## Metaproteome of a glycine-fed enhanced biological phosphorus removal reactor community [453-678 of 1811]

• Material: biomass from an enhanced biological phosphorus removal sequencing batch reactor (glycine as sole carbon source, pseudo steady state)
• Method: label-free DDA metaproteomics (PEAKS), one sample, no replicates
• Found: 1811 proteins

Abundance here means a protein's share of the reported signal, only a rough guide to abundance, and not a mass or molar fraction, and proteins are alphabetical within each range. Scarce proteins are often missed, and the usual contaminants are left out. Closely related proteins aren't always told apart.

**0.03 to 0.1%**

| Gene | Accession | Name |
| --- | --- | --- |
| aus:IPK37_17920 | NODE_19_length_36719_cov_60.990590_19 |  |
| sbe:RAAC3_TM7C01G0765 | NODE_41_length_4692_cov_341.590037_5 | DNA-directed RNA polymerase subunit alpha |

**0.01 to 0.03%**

| Gene name | Accession | Protein name |
| --- | --- | --- |
| aav:Aave_1186 | NODE_15_length_10692_cov_3.326408_13 | acyl carrier protein |
| aav:Aave_1382 | NODE_181_length_4958_cov_3.384866_3 | pyruvate, water dikinase |
| aav:Aave_2510 | NODE_36_length_43143_cov_16.823431_34 | methylmalonyl-CoA mutase |
| aav:Aave_3154 | NODE_25_length_58833_cov_19.573531_51 |  |
| ack:C380_05460 | NODE_5_length_145393_cov_20.633386_34 | basic membrane protein A and related proteins |
| ack:C380_17895 | NODE_19_length_80283_cov_19.758264_29 | aerobic carbon-monoxide dehydrogenase large subunit |
| acom:CEW83_19725 | NODE_5_length_130224_cov_13.617121_55 | adenosylhomocysteinase |
| adn:Alide_3183 | NODE_99_length_2625_cov_4.284825_4 | acyl carrier protein |
| alkq:M9189_02675 | NODE_4_length_196375_cov_19.712561_79 | large subunit ribosomal protein L4 |
| alti:ALE3EI_1920 | NODE_62_length_3801_cov_16.063001_1 | extracellular elastinolytic metalloproteinase |
| amon:H9L24_02970 | NODE_11_length_118164_cov_19.123869_60 | ferredoxin |
| amon:H9L24_04315 | k139_169605_3 | acetyl-CoA C-acetyltransferase |
| amon:H9L24_05150 | NODE_3_length_168654_cov_18.676416_3 | pyruvate dehydrogenase E1 component |
| amon:H9L24_05385 | NODE_3_length_168654_cov_18.676416_90 | superoxide dismutase, Fe-Mn family |
| amon:H9L24_05420 | NODE_3_length_168654_cov_18.676416_97 | adenylate kinase |
| amon:H9L24_05795 | NODE_25_length_58833_cov_19.573531_2 | 3-oxoacid CoA-transferase subunit B |
| amon:H9L24_06885 | k139_235413_2 | small subunit ribosomal protein S1 |
| amon:H9L24_07895 | k139_180268_2 | nucleoside-diphosphate kinase |
| amon:H9L24_08025 | NODE_31_length_53680_cov_19.139879_15 | pyruvate, water dikinase |
| amon:H9L24_09655 | NODE_54_length_22727_cov_19.327452_23 | acyl carrier protein |
| amon:H9L24_10305 | NODE_14_length_112938_cov_19.842625_62 | thioredoxin reductase (NADPH) |
| amon:H9L24_13675 | NODE_27_length_56744_cov_20.690469_35 | nitrate reductase / nitrite oxidoreductase, alpha subunit |
| amon:H9L24_14005 | NODE_352_length_3583_cov_4.965986_4 | F-type H+/Na+-transporting ATPase subunit alpha |
| app:CAP2UW1_1212 | NODE_2_length_227265_cov_11.368514_154 | large subunit ribosomal protein L20 |
| app:CAP2UW1_3499 | k139_34557_1 | DNA-directed RNA polymerase subunit beta' |
| app:CAP2UW1_3500 | NODE_43_length_24345_cov_13.251513_14 | DNA-directed RNA polymerase subunit beta |
| app:CAP2UW1_3692 | NODE_22_length_33718_cov_58.138312_7 |  |
| app:CAP2UW1_3755 | NODE_34_length_31653_cov_12.488164_17 | acetyl-CoA synthetase |
| app:CAP2UW1_3780 | NODE_12_length_90650_cov_12.251559_21 | NADH-quinone oxidoreductase subunit B |
| app:CAP2UW1_4177 | NODE_5_length_130224_cov_13.617121_2 | glutamate synthase (NADPH) small chain |
| app:CAP2UW1_4197 | NODE_5_length_130224_cov_13.617121_53 | S-adenosylmethionine synthetase |
| ars:ADJ73_00675 | NODE_38_length_22698_cov_53.534205_14 | succinate dehydrogenase / fumarate reductase, flavoprotein subunit |
| atq:GH723_13040 | NODE_4_length_91349_cov_23.485744_49 |  |
| aus:IPK37_00395 | NODE_51_length_25355_cov_344.821858_10 | large subunit ribosomal protein L27 |
| aus:IPK37_00785 | k139_273507_71 | small subunit ribosomal protein S2 |
| aus:IPK37_00905 | k139_134434_33 |  |
| aus:IPK37_00920 | k139_134434_36 | polyhydroxyalkanoate synthase subunit PhaC |
| aus:IPK37_01460 | NODE_1_length_107991_cov_322.849887_24 | electron transfer flavoprotein alpha subunit |
| aus:IPK37_01480 | NODE_7_length_114743_cov_175.680167_75 |  |
| aus:IPK37_01495 | NODE_1_length_107991_cov_322.849887_17 | starch synthase (maltosyl-transferring) |
| aus:IPK37_01810 | NODE_93_length_12426_cov_269.443699_14 | lactate permease |
| aus:IPK37_02330 | NODE_101_length_10945_cov_294.017998_8 | isocitrate dehydrogenase |
| aus:IPK37_02710 | NODE_27_length_37903_cov_294.384343_22 | IMP dehydrogenase |
| aus:IPK37_03245 | k139_150794_37 | inorganic pyrophosphatase |
| aus:IPK37_04530 | NODE_9_length_54809_cov_319.674343_44 | osmoprotectant transport system substrate-binding protein |
| aus:IPK37_05060 | NODE_20_length_40537_cov_285.024381_36 | alcohol dehydrogenase (NADP+) |
| aus:IPK37_05845 | k139_52929_32 | glutamate transport system substrate-binding protein |
| aus:IPK37_06965 | NODE_90_length_10093_cov_19.430863_1 | single-strand DNA-binding protein |
| aus:IPK37_07420 | NODE_5_length_82401_cov_25.445911_3 |  |
| aus:IPK37_07980 | NODE_13_length_73878_cov_168.852079_35 | poly(3-hydroxybutyrate) depolymerase |
| aus:IPK37_08960 | k139_239846_1 | pyruvate, orthophosphate dikinase |
| aus:IPK37_09295 | NODE_111_length_9561_cov_372.589628_2 | 3-hydroxybutyrate dehydrogenase |
| aus:IPK37_09660 | NODE_8_length_55858_cov_270.779671_9 | 3-oxoacyl-[acyl-carrier protein] reductase |
| aus:IPK37_09675 | NODE_38_length_24316_cov_25.982606_6 |  |
| aus:IPK37_10340 | k139_265635_13 |  |
| aus:IPK37_10775 | NODE_65_length_17557_cov_357.819178_2 | flagellar hook protein FlgE |
| aus:IPK37_11060 | NODE_76_length_15111_cov_296.754716_13 | uncharacterized protein |
| aus:IPK37_11210 | k139_157432_27 | mannose-6-phosphate isomerase |
| aus:IPK37_11230 | k139_157432_23 | 2,3-bisphosphoglycerate-dependent phosphoglycerate mutase |
| aus:IPK37_11870 | NODE_56_length_19751_cov_303.804986_6 | putative ABC transport system ATP-binding protein |
| aus:IPK37_12685 | NODE_49_length_25691_cov_331.347670_10 | aldehyde dehydrogenase |
| aus:IPK37_12785 | NODE_19_length_47901_cov_146.731848_1 | transcription elongation factor GreA |
| aus:IPK37_12935 | NODE_52_length_24879_cov_374.996173_19 | NADH-quinone oxidoreductase subunit C |
| aus:IPK37_12940 | NODE_52_length_24879_cov_374.996173_18 | NADH-quinone oxidoreductase subunit D |
| aus:IPK37_12965 | NODE_52_length_24879_cov_374.996173_13 | NADH-quinone oxidoreductase subunit I |
| aus:IPK37_13295 | NODE_12_length_76646_cov_145.278074_63 | large subunit ribosomal protein L4 |
| aus:IPK37_13310 | NODE_12_length_76646_cov_145.278074_60 | small subunit ribosomal protein S19 |
| aus:IPK37_13315 | NODE_132_length_5959_cov_368.258808_6 | large subunit ribosomal protein L22 |
| aus:IPK37_13360 | NODE_90_length_682_cov_354.878788_1 | small subunit ribosomal protein S8 |
| aus:IPK37_13385 | NODE_91_length_12544_cov_351.833053_14 | large subunit ribosomal protein L15 |
| aus:IPK37_13405 | NODE_91_length_12544_cov_351.833053_10 | translation initiation factor IF-1 |
| aus:IPK37_13465 | NODE_80_length_14627_cov_347.256176_3 | large subunit ribosomal protein L13 |
| aus:IPK37_13785 | NODE_1_length_160086_cov_77.706301_137 |  |
| aus:IPK37_14175 | NODE_2_length_188036_cov_679.584384_16 |  |
| aus:IPK37_14620 | NODE_23_length_39277_cov_333.990087_18 |  |
| aus:IPK37_14855 | NODE_29_length_35562_cov_361.847185_16 | polar amino acid transport system substrate-binding protein |
| aus:IPK37_15385 | k139_84832_7 |  |
| aus:IPK37_16030 | NODE_5_length_59414_cov_347.789686_34 | peptide/nickel transport system substrate-binding protein |
| aus:IPK37_16320 | NODE_36_length_27992_cov_167.443892_15 | branched-chain amino acid transport system substrate-binding protein |
| aus:IPK37_16730 | NODE_6_length_116968_cov_168.903107_79 | acyl carrier protein |
| aus:IPK37_16855 | NODE_28_length_35593_cov_351.114385_3 |  |
| aus:IPK37_16865 | NODE_25_length_42171_cov_187.468207_6 |  |
| aus:IPK37_17245 | NODE_7_length_57994_cov_335.378709_1 |  |
| aus:IPK37_17605 | NODE_58_length_19127_cov_288.888842_11 | alpha-maltose-1-phosphate synthase |
| aus:IPK37_18295 | NODE_3_length_63537_cov_306.990753_43 |  |
| aus:IPK37_18430 | NODE_3_length_63537_cov_306.990753_16 | glutamine synthetase |
| aus:IPK37_18470 | NODE_3_length_63537_cov_306.990753_8 |  |
| aus:IPK37_18475 | NODE_3_length_63537_cov_306.990753_7 |  |
| azo:azo2704 | k139_84776_3 | flagellin |
| bei:GCM100_06470 | NODE_14_length_25828_cov_69.808327_16 | translation initiation factor IF-1 |
| bop:AXW83_02510 | NODE_71_length_17732_cov_27.644453_17 | putative tricarboxylic transport membrane protein |
| bop:AXW83_07110 | NODE_41_length_23422_cov_26.287585_13 | outer membrane protein insertion porin family |
| bop:AXW83_09380 | NODE_95_length_14988_cov_26.616889_3 | aerobic carbon-monoxide dehydrogenase large subunit |
| casp:NQ535_15570 | NODE_67_length_7543_cov_10.479434_7 |  |
| cbaa:SRAA_1720 | k139_143385_1 | acyl carrier protein |
| cbil:EUBC25_02020 | NODE_11_length_81092_cov_59.232314_47 | glycine/sarcosine/betaine reductase complex component C subunit beta |
| ccas:EIB73_08975 | NODE_1_length_699848_cov_15.093751_56 |  |
| chrc:QGN23_12540 | NODE_7_length_182777_cov_14.805114_21 |  |
| chyd:H4K34_02200 | NODE_8_length_38479_cov_4.557802_24 |  |
| cnr:EB819_12490 | NODE_7_length_182777_cov_14.805114_129 | small subunit ribosomal protein S12 |
| cpi:Cpin_3959 | NODE_6_length_215699_cov_23.874227_2 |  |
| crm:K6119_10120 | NODE_26_length_55550_cov_18.427184_30 |  |
| cro:ROD_01251 | NODE_769_length_1055_cov_2.886000_1 | aconitate hydratase 2 / 2-methylisocitrate dehydratase |
| csh:Closa_0643 | NODE_140_length_3900_cov_16.737321_3 | iron(III) transport system substrate-binding protein |
| cste:H3L98_06630 | NODE_6_length_62893_cov_318.155034_61 | inorganic pyrophosphatase |
| ctt:CtCNB1_0689 | NODE_32_length_14541_cov_4.126743_9 | glutamate synthase (NADPH) small chain |
| ctt:CtCNB1_0973 | NODE_207_length_1847_cov_5.151786_1 | acyl carrier protein |
| ctt:CtCNB1_2834 | NODE_4_length_43214_cov_7.383095_38 | adenylate kinase |
| dac:Daci_5465 | NODE_26_length_56848_cov_20.181748_37 | sn-glycerol 3-phosphate transport system substrate-binding protein |
| dar:Daro_3212 | NODE_686_length_1951_cov_2.409283_1 | superoxide dismutase, Fe-Mn family |
| dco:SAMEA4475696_0001 | NODE_1_length_260572_cov_696.486156_39 | hydroxyethylthiazole kinase |
| dco:SAMEA4475696_0423 | NODE_21_length_47202_cov_179.185399_45 |  |
| dco:SAMEA4475696_0611 | k139_130557_36 |  |
| dco:SAMEA4475696_0891 | NODE_4_length_155022_cov_689.193848_106 |  |
| dco:SAMEA4475696_1063 | NODE_10_length_95650_cov_693.472096_44 |  |
| dco:SAMEA4475696_1332 | NODE_9_length_107606_cov_692.775195_58 | methylmalonyl-CoA carboxyltransferase 1.3S subunit |
| dco:SAMEA4475696_1802 | NODE_13_length_69014_cov_701.918067_1 | succinyl-CoA:acetate CoA-transferase |
| dco:SAMEA4475696_1834 | NODE_2_length_188036_cov_679.584384_137 | pyruvate dehydrogenase E2 component (dihydrolipoamide acetyltransferase) |
| dco:SAMEA4475696_1849 | NODE_2_length_188036_cov_679.584384_118 | aconitate hydratase |
| dco:SAMEA4475696_2043 | k139_98074_32 | translation initiation factor IF-1 |
| dco:SAMEA4475696_2062 | k139_98074_51 | small subunit ribosomal protein S19 |
| doe:DENOEST_1539 | NODE_10_length_110720_cov_12.439091_75 | succinyl-CoA synthetase beta subunit |
| dori:FH5T_03450 | k139_123140_3 | molecular chaperone DnaK |
| dsu:Dsui_1687 | NODE_12_length_90650_cov_12.251559_69 | nitrogen regulatory protein P-II 1 |
| dsu:Dsui_2216 | NODE_35_length_30145_cov_12.877222_13 | citrate synthase |
| dsu:Dsui_2317 | NODE_8_length_118452_cov_10.987145_79 | enolase |
| etb:N7L95_01510 | NODE_6_length_133939_cov_19.693922_111 | sulfite oxidase |
| fbe:FF125_09815 | k139_161923_2 |  |
| fbe:FF125_09820 | k139_158342_1 |  |
| fle:KI610_10105 | k139_234896_3 | large subunit ribosomal protein L20 |
| fle:KI610_15040 | k139_73771_4 | succinate dehydrogenase / fumarate reductase, flavoprotein subunit |
| fll:EI427_15880 | NODE_9_length_108253_cov_17.593523_12 |  |
| fse:DI487_10590 | NODE_35_length_34310_cov_18.124128_1 |  |
| fua:LVD17_06940 | NODE_1_length_240901_cov_18.246668_16 |  |
| fuv:JR347_11515 | k139_41588_2 |  |
| hbc:AEM38_08545 | NODE_96_length_5591_cov_2.296423_6 | elongation factor Tu |
| hea:HL652_07520 | NODE_5_length_77028_cov_90.965806_73 |  |
| hhy:Halhy_0859 | NODE_20_length_69447_cov_18.401747_9 | malate dehydrogenase |
| hhy:Halhy_1449 | NODE_20_length_69447_cov_18.401747_39 |  |
| ica:Intca_0516 | NODE_12_length_43494_cov_59.104353_25 | acetyl-CoA synthetase |
| ica:Intca_1016 | NODE_48_length_16996_cov_58.489050_4 | chaperonin GroES |
| ica:Intca_1103 | NODE_12_length_76646_cov_145.278074_30 | catechol 2,3-dioxygenase |
| ica:Intca_2443 | NODE_110_length_2262_cov_16.394200_1 | glycine hydroxymethyltransferase |
| kak:Kalk_15285 | NODE_31_length_32617_cov_162.334746_11 | NADH-dependent peroxiredoxin subunit C |
| kia:G8A07_02770 | NODE_26_length_67331_cov_15.017911_10 | nitrogen regulatory protein P-II 2 |
| kia:G8A07_12570 | NODE_20_length_79457_cov_16.345697_25 | OmpA-OmpF porin, OOP family |
| kia:G8A07_27525 | NODE_5_length_258078_cov_16.295094_38 |  |
| lba:Lebu_0754 | NODE_2_length_214675_cov_62.462049_117 | V/A-type H+/Na+-transporting ATPase subunit K |
| lum:CNR27_13660 | NODE_102_length_11640_cov_4.784808_1 | iron complex outermembrane recepter protein |
| mama:GII36_00955 | NODE_4_length_95585_cov_143.711766_33 |  |
| marf:CJ739_2225 | NODE_3_length_71911_cov_317.745115_26 | LemA protein |
| mcla:P3875_09665 | NODE_27_length_54023_cov_18.991606_36 |  |
| mela:C6568_06270 | NODE_9_length_127916_cov_20.422068_100 | iron(III) transport system substrate-binding protein |
| mlio:NYZ99_12660 | NODE_9_length_108253_cov_17.593523_34 |  |
| mmk:MU9_3213 | NODE_91_length_3498_cov_2.461807_2 | adenylate kinase |
| moc:BB934_24695 | NODE_8_length_49783_cov_22.838993_5 | general L-amino acid transport system substrate-binding protein |
| muz:H4N58_16005 | NODE_37_length_22944_cov_59.909913_15 | malate dehydrogenase |
| naka:H7F38_05655 | NODE_4_length_68045_cov_315.842624_34 |  |
| nia:A8C56_10370 | NODE_6_length_62893_cov_318.155034_53 |  |
| nia:A8C56_15505 | NODE_5_length_282845_cov_23.021330_135 |  |
| niv:JY500_01440 | k139_330857_1 | D-xylose transport system substrate-binding protein |
| noy:EXE57_05525 | NODE_6_length_116968_cov_168.903107_45 | trehalose synthase |
| nsal:HWV07_13795 | k139_240304_64 |  |
| nso:NIASO_01560 | NODE_1_length_556702_cov_20.957724_115 | molecular chaperone DnaK |
| nso:NIASO_03185 | NODE_4_length_293801_cov_22.631215_19 | fructose-bisphosphate aldolase, class II |
| nso:NIASO_09635 | NODE_4_length_293801_cov_22.631215_245 |  |
| nso:NIASO_17875 | NODE_13_length_114565_cov_22.179137_33 |  |
| nso:NIASO_19790 | NODE_3_length_343191_cov_21.544886_251 |  |
| oci:FEZ18_11185 | NODE_1_length_240901_cov_18.246668_25 | chemotaxis protein MotB |
| osp:Odosp_0038 | NODE_110_length_9248_cov_4.017405_4 |  |
| oto:ADJ79_05085 | NODE_428_length_4328_cov_4.834777_4 | acyl carrier protein |
| otr:OTERR_14520 | NODE_35_length_30145_cov_12.877222_10 | dihydrolipoamide dehydrogenase |
| pdi:BDI_0418 | NODE_154_length_6166_cov_4.449681_1 |  |
| pei:H9L10_11965 | NODE_29_length_25558_cov_49.401443_11 | propionyl-CoA synthetase |
| petr:QKW49_15075 | NODE_25_length_18555_cov_62.183020_1 | dihydrolipoamide dehydrogenase |
| pga:PGA1_c16050 | NODE_3_length_39448_cov_13.283020_17 | methylenetetrahydrofolate reductase (NADPH) |
| pgin:FRZ67_17670 | NODE_1_length_556702_cov_20.957724_273 |  |
| pgs:CPT03_00375 | NODE_7_length_122879_cov_20.031932_52 |  |
| phw:G7075_02285 | NODE_11_length_44525_cov_60.055296_33 |  |
| phw:G7075_03145 | NODE_10_length_46187_cov_61.399549_18 | ketol-acid reductoisomerase |
| pkt:AT984_18480 | NODE_1_length_589097_cov_15.658147_109 | outer membrane lipase/esterase |
| plk:CIK06_21820 | NODE_73_length_9038_cov_49.145274_1 | pyruvate, orthophosphate dikinase |
| pmuc:ING2E5A_1136 | k139_320831_5 |  |
| pmuc:ING2E5A_2377 | NODE_461_length_1228_cov_3.402387_2 | small subunit ribosomal protein S12 |
| pol:Bpro_0257 | NODE_46_length_27681_cov_8.151090_33 | large subunit ribosomal protein L4 |
| pol:Bpro_0792 | NODE_18_length_69910_cov_10.650676_53 | glutamate synthase (NADPH) small chain |
| pol:Bpro_0824 | NODE_64_length_13628_cov_7.928166_2 | stringent starvation protein A |
| pol:Bpro_2164 | NODE_21_length_64932_cov_8.287359_16 | propionyl-CoA carboxylase beta chain |
| pol:Bpro_2672 | NODE_2_length_231322_cov_7.444862_27 | pyruvate dehydrogenase E1 component |
| prop:QQ658_03965 | NODE_70_length_9425_cov_49.655390_8 | alcohol dehydrogenase (NADP+) |
| proq:P6M73_01855 | NODE_19_length_19877_cov_15.276864_16 |  |
| pseg:D3H65_16760 | NODE_15_length_86571_cov_22.529347_21 |  |
| pzu:PHZ_c1227 | NODE_112_length_2593_cov_5.245075_2 | elongation factor Tu |
| qau:KI612_15620 | k139_250434_3 | NADH-quinone oxidoreductase subunit B |
| rdp:RD2015_2309 | NODE_20_length_79457_cov_16.345697_8 | lipoyl-dependent peroxiredoxin |
| rdp:RD2015_655 | NODE_18_length_82647_cov_15.772206_40 | outer membrane protein |
| rdp:RD2015_978 | NODE_2_length_334733_cov_15.711911_202 | glutamate synthase (NADPH) small chain |
| rge:RGE_28180 | NODE_24_length_75306_cov_15.649453_25 | K(+)-stimulated pyrophosphate-energized sodium pump |
| rgr:FZ934_25310 | k139_29139_10 | NADH-dependent peroxiredoxin subunit C |
| rta:Rta_34670 | NODE_15_length_106527_cov_22.233169_92 | lipoyl-dependent peroxiredoxin |
| saal:L336_0048 | NODE_1_length_104075_cov_350.751190_29 | ATP-dependent Clp protease ATP-binding subunit ClpC |
| saal:L336_0050 | NODE_1_length_104075_cov_350.751190_28 | transcription termination/antitermination protein NusA |
| saal:L336_0098 | NODE_6_length_62893_cov_318.155034_58 | thioredoxin reductase (NADPH) |
| saal:L336_0136 | NODE_26_length_14890_cov_306.462555_8 | uncharacterized protein |
| saal:L336_0573 | NODE_16_length_33897_cov_306.111489_31 | ribonucleoside-diphosphate reductase beta chain |
| saal:L336_0679 | NODE_5_length_64860_cov_299.711180_43 |  |
| saal:L336_0702 | NODE_13_length_51826_cov_319.157308_55 | small subunit ribosomal protein S1 |
| saal:L336_0754 | NODE_3_length_71911_cov_317.745115_7 | transcription elongation factor GreA |
| saal:L336_0915 | NODE_15_length_42318_cov_318.123654_30 |  |
| saal:L336_0941 | NODE_10_length_56680_cov_299.233130_27 | large subunit ribosomal protein L7/L12 |
| sgn:SGRA_3013 | NODE_2_length_200844_cov_17.633959_74 |  |
| shg:Sph21_3264 | k139_78192_1 |  |
| shyr:LA303_10385 | k139_21916_1 |  |
| shz:shn_18630 | k139_315214_25 | succinyl-CoA synthetase alpha subunit |
| sme:SMc02400 | k139_274155_1 |  |
| svj:NQ490_09995 | NODE_5_length_34432_cov_15.811996_32 | sn-glycerol 3-phosphate transport system substrate-binding protein |
| swd:Swoo_0477 | k139_58709_4 |  |
| tcy:Thicy_0986 | NODE_3_length_39448_cov_13.283020_18 | preprotein translocase subunit SecF |
| teh:GKE56_02065 | NODE_8_length_52053_cov_60.008366_14 | acyl-CoA thioester hydrolase |
| teh:GKE56_10360 | NODE_67_length_8903_cov_9.803345_10 | small subunit ribosomal protein S19 |
| ttz:FHG85_06160 | NODE_5_length_162883_cov_17.862536_55 | starch-binding outer membrane protein SusE/F |
| ttz:FHG85_06170 | NODE_5_length_162883_cov_17.862536_57 | TonB-dependent starch-binding outer membrane protein SusC |
| vei:Veis_0159 | NODE_10_length_123035_cov_20.469255_54 | branched-chain amino acid transport system substrate-binding protein |
| vei:Veis_2257 | NODE_67_length_13630_cov_20.115580_1 | elongation factor Tu |